## Homo sapiens BEND3 BEN domain-containing protein 3 (entries 1 to 156 of 312)

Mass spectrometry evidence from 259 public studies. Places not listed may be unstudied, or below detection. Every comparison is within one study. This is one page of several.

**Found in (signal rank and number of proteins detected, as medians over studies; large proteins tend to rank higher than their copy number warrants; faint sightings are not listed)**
- kidney organoids | no. 630 of 3400 (1 study)
- embryonic stem cells | no. 1400 of 7100 (6 studies, 1100 to 3700)
- naive pluripotent stem cells | no. 1200 of 4300 (1 study)
- induced pluripotent stem cells | no. 1700 of 7700 (15 studies, middle half 1300 to 3000)
- D283 Med cells | no. 1900 of 9600 (1 study)
- peripheral blood AML blasts | no. 1400 of 5500 (1 study)
- iPS cells | no. 1400 of 3800 (4 studies, 1000 to 4100)
- HEK293T cells (Homo sapiens with Severe acute respiratory syndrome coronavirus 2) | no. 1700 of 5200 (1 study)
- stem cell-derived cerebral organoids | no. 1800 of 5600 (1 study)
- valve interstitial cells | no. 2200 of 7600 (1 study)
- iPSC-derived cardiomyocytes | no. 2500 of 8600 (2 studies, 2000 to 3000)
- pluripotent stem cells | no. 2100 of 5600 (1 study)
- H9 embryonic stem cells | no. 1900 of 4600 (1 study)
- KYSE-270 cells | no. 2700 of 8300 (1 study)
- KM12 cells | no. 2400 of 6700 (1 study)
- OCI-Ly1 cells | no. 2600 of 7900 (1 study)
- iPSC-derived cardiomyocyte differentiation culture | no. 2000 of 4400 (1 study)
- iPSC-derived cardiac cells | no. 2600 of 6800 (1 study)
- NT2-D1 cells | no. 2200 of 4800 (1 study)
- iPSC-derived dopaminergic neurons | no. 2900 of 8800 (1 study)
- skeletal muscle fibers | no. 1800 of 3200 (1 study)
- JJN-3 cells | no. 3000 of 8400 (1 study)
- Mast97 cells | no. 3100 of 8700 (1 study)
- LM2 cells | no. 2800 of 7400 (1 study)
- foreskin fibroblasts | no. 3100 of 9000 (1 study)
- NCI-H660 cells | no. 3200 of 9500 (1 study)
- NCI-H929 cells | no. 3200 of 8500 (1 study)
- MAST109 cells | no. 3200 of 8700 (1 study)
- OV231 cells | no. 2900 of 7200 (1 study)
- Flp-In T-REx 293 cells | no. 3200 of 8300 (1 study)
- hESC-derived organoids | no. 3000 of 7200 (1 study)
- CD4+ T cells | no. 3200 of 7700 (1 study)
- hCMEC/D3 cells | no. 2100 of 3200 (1 study)
- SU.86.86 cells | no. 3300 of 7900 (1 study)
- A549 cells (Homo sapiens with Human adenovirus C serotype 5) | no. 2800 of 5600 (1 study)
- trophectoderm-like cells | no. 3600 of 8600 (1 study)
- HL-60 cells | no. 2900 of 5600 (2 studies, 2700 to 3100)
- Huh7 cells (Homo sapiens with MERS coronavirus) | no. 3200 of 6900 (1 study)
- cerebral organoids | no. 2800 of 5100 (4 studies, 280 to 3500)
- KBM-7 cells | no. 3500 of 7500 (1 study)
- cancer cell lines | no. 3400 of 6900 (2 studies, 3000 to 3800)
- SH-SY5Y cells | no. 3900 of 8700 (7 studies, 3100 to 5600)
- NALM-6 cells | no. 3700 of 8100 (1 study)
- KCNR cells | no. 3900 of 8700 (1 study)
- SNU-C5 cells (Homo sapiens with Escherichia coli) | no. 4000 of 9100 (1 study)
- iPSC-derived neuronal cells | no. 3600 of 7600 (1 study)
- embryoid bodies | no. 3600 of 7200 (1 study)
- PEO1 cells | no. 3400 of 6300 (1 study)
- SNU-C5 cells | no. 3800 of 8000 (1 study)
- 1321N1 cells | no. 4400 of 11000 (1 study)
- iPSC-derived midbrain progenitor cells | no. 3500 of 6700 (1 study)
- neural progenitor cells | no. 3700 of 7500 (2 studies, 3600 to 3900)
- iPSC-derived neurons | no. 3800 of 7500 (4 studies, 2400 to 5500)
- A549 cells (Homo sapiens with Influenza A virus) | no. 4100 of 8600 (1 study)
- Huh7 cells (Homo sapiens with SARS coronavirus) | no. 3600 of 6500 (1 study)
- MD55A3 cells | no. 3900 of 7700 (1 study)
- MEL202 R625G-DEG cells | no. 4000 of 7900 (1 study)
- Huh7 cells | no. 3900 of 7600 (5 studies, 3300 to 4500)
- SK-MEL-28 cells | no. 4700 of 11000 (1 study)
- KM12L4a cells | no. 3400 of 5600 (1 study)
- T-ALL cells | no. 3900 of 7500 (1 study)
- K029A cells | no. 3700 of 6600 (1 study)
- TIG-3 cells | no. 3700 of 6700 (1 study)
- RC-K8 cells | no. 4100 of 7800 (1 study)
- brain organoids (Homo sapiens with Oropouche virus) | no. 3300 of 5200 (1 study)
- urothelial cells (Homo sapiens with BK polyomavirus) | no. 4000 of 7500 (1 study)
- OVCAR-3 cells | no. 4300 of 8700 (2 studies, 2700 to 5900)
- urothelial cells | no. 4000 of 7500 (1 study)
- induced neurons | no. 4200 of 8100 (2 studies, 3800 to 4600)
- LS180 cells | no. 4900 of 11000 (1 study)
- Burkitt lymphoma tumor | no. 3300 of 4900 (1 study)
- MOLT-4 cells | no. 3600 of 5600 (2 studies, 2900 to 4200)
- HT-1080 cells | no. 4400 of 8500 (2 studies, 4100 to 4800)
- Merkel cell carcinoma xenograft tumor (Homo sapiens with Mus musculus) | no. 5000 of 11000 (1 study)
- TEX cells | no. 4000 of 6800 (1 study)
- A375 cells | no. 4600 of 9000 (1 study)
- 22Rv1 cells | no. 4200 of 7300 (1 study)
- Huh7 cells (Homo sapiens with Severe acute respiratory syndrome coronavirus 2) | no. 4200 of 7600 (1 study)
- HEK293T cells | no. 4200 of 7300 (15 studies, middle half 3600 to 4700)
- medulloblastoma | no. 4300 of 7700 (2 studies, 3300 to 5300)
- U2OS cells | no. 4300 of 7600 (5 studies, 790 to 6600)
- THP-1 cells | no. 3900 of 6200 (2 studies, 3700 to 4100)
- HMC3 cells | no. 4500 of 8100 (2 studies, 3700 to 5200)
- HEK293 cells | no. 4400 of 7700 (16 studies, middle half 3800 to 5000)
- HCT116 cells | no. 4600 of 8500 (6 studies, 3500 to 5500)
- ovarian clear cell carcinoma cells | no. 3900 of 6100 (1 study)
- MM.1S cells | no. 4400 of 7600 (2 studies, 4000 to 4700)
- N/TERT-1 keratinocytes | no. 4100 of 6900 (1 study)
- MDA-MB-231-LM2 cells | no. 3800 of 5600 (1 study)
- Jurkat cells | no. 4600 of 8100 (4 studies, 2200 to 5500)
- U937 cells | no. 4300 of 7300 (1 study)
- MCF10A cells | no. 3800 of 5600 (1 study)
- K562 cells | no. 4600 of 8100 (3 studies, 4400 to 5200)
- SUM159PT cells | no. 4100 of 6400 (1 study)
- 293T cells | no. 4500 of 7600 (1 study)
- HepG2 cells | no. 4600 of 8000 (6 studies, 3300 to 5600)
- MDA-MB-231 cells | no. 4500 of 7500 (2 studies, 3600 to 5400)
- TT cells | no. 4700 of 8100 (1 study)
- SW620 cells | no. 4400 of 7200 (2 studies, 4000 to 4800)
- Ishikawa cells | no. 4300 of 6800 (1 study)
- 293T cells (Homo sapiens with Severe acute respiratory syndrome coronavirus 2) | no. 4500 of 7600 (1 study)
- BT-20 cells | no. 4700 of 8100 (1 study)
- MCF-7 cells | no. 4700 of 7800 (7 studies, 1900 to 6100)
- RKO cells | no. 4500 of 7200 (2 studies, 4100 to 4900)
- LNCaP cells | no. 5000 of 8800 (1 study)
- SaOS-2 cells | no. 4500 of 7000 (1 study)
- iPSC-derived neural cells | no. 4900 of 8300 (1 study)
- renal proximal tubular epithelial cells (Homo sapiens with BK polyomavirus) | no. 4700 of 7500 (1 study)
- CD34+ hematopoietic stem/progenitor cells | no. 4500 of 7000 (1 study)
- PSN1 cells | no. 5100 of 8900 (1 study)
- MDA-MB-468 cells | no. 4400 of 6700 (3 studies, 3500 to 4500)
- MIA PaCa-2 cells | no. 4800 of 7800 (2 studies, 4600 to 5000)
- renal proximal tubular epithelial cells | no. 4700 of 7500 (1 study)
- BE(2)-C cells | no. 4700 of 7400 (1 study)
- T-REx-293 cells | no. 5200 of 8900 (1 study)
- HAP1 cells | no. 4700 of 7200 (7 studies, 2600 to 5000)
- Caco-2 cells | no. 4800 of 7400 (1 study)
- SK-N-BE(2) cells | no. 4600 of 6800 (2 studies, 4000 to 5100)
- LP-1 cells | no. 5000 of 8100 (1 study)
- gastric cancer cell lines | no. 4800 of 7500 (1 study)
- COR-L24 cells | no. 5100 of 8500 (1 study)
- PC-3 cells | no. 5300 of 9000 (1 study)
- Calu-3 cells | no. 4800 of 7400 (2 studies, 4400 to 5200)
- A2780 cells | no. 4800 of 7300 (1 study)
- MEG-01 cells | no. 4800 of 7400 (1 study)
- Caco-2 cells (Homo sapiens with Severe acute respiratory syndrome coronavirus 2) | no. 4800 of 7400 (1 study)
- Flp-In 293 cells | no. 4900 of 7700 (1 study)
- osteosarcoma cells | no. 4800 of 7100 (1 study)
- Calu-3 cells (Homo sapiens with Severe acute respiratory syndrome coronavirus 2) | no. 4900 of 7500 (2 studies, 4600 to 5200)
- A549 cells | no. 5300 of 8700 (2 studies, 4700 to 6000)
- lentoid bodies | no. 5300 of 8700 (1 study)
- prostate cancer cells | no. 5300 of 8400 (2 studies, 4700 to 5800)
- PANC-1 cells | no. 5400 of 8400 (1 study)
- medulloblastoma tumor | no. 5400 of 8300 (1 study)
- SW1463 cells | no. 5500 of 8600 (1 study)
- OPM-2 cells | no. 5400 of 8100 (1 study)
- HaCaT cells | no. 5600 of 8400 (1 study)
- SW480 cells | no. 5800 of 8500 (3 studies, 4800 to 6400)
- IMR-90 cells | no. 6000 of 8800 (1 study)
- ovarian tumor | no. 6100 of 8900 (1 study)

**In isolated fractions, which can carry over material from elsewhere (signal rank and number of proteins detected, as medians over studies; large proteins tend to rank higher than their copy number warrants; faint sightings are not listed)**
- HEK293 cells, chromatin | no. 700 of 4500 (1 study)
- Huh7 cells, nucleus | no. 950 of 4200 (1 study)
- naive pluripotent stem cells, chromatin | no. 1200 of 5600 (1 study)
- RPE1 cells, chromatin | no. 1200 of 4600 (1 study)

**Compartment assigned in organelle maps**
- nucleus | NCI-H1568 cells, NCI-H2009 cells, NCI-H727 cells, U2OS cells, HEK293 cells, iNeurons
- nucleus, including nucleolus | HCC827 cells, MCF7 cells

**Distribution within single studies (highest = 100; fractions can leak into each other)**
- HCC1599 cells 100, HCC2157 cells 72, MDA-MB-468 cells 68, MDA-MB-453 cells 62, down to BT-549 cells 42
- embryoid bodies 100, induced pluripotent stem cells 94, foreskin fibroblasts 26
- induced pluripotent stem cells 100, HT-29 cells 40, RKO cells 37
- embryonic stem cells 100, embryoid bodies 75, foreskin fibroblasts 42
- embryonic stem cells 100, embryoid bodies 64, foreskin fibroblasts 49
- KYSE-270 cells 100, SU.86.86 cells 72, TT cells 36, COR-L24 cells 28
- induced pluripotent stem cells 100, iPSC-derived endothelial cells 8, HUVEC 6
- fractions of neural stem cells: nucleus 100, whole 29, cytosol 6

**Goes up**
- EBV infection (2 days) vs uninfected, in primary B cells isolated from human peripheral blood and cultured: 2.6x (n=3)
- EBV infection (4 days) vs uninfected, in primary B cells isolated from human peripheral blood and cultured: 2.3x (n=3)